Title: hisH (Imidazole glycerol phosphate synthase subunit HisH), Streptomyces coelicolor

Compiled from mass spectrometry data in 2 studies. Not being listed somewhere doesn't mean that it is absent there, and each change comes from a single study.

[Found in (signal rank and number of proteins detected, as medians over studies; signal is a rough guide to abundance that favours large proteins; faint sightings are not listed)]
- cultured cells: rank 1000 of 1800 (2 studies, 770 to 1200)

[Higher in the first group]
- mycelium of Streptomyces coelicolor M145 from batch fermentations | 41 h vs 29 h after inoculation (after vs before phosphate depletion) | 7.9× (n=3)

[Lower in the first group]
- mycelium of Streptomyces coelicolor M1152 from batch fermentations vs mycelium of Streptomyces coelicolor M145 from batch fermentations | M1152 vs M145 at 33 h after inoculation | 6.2× (n=3)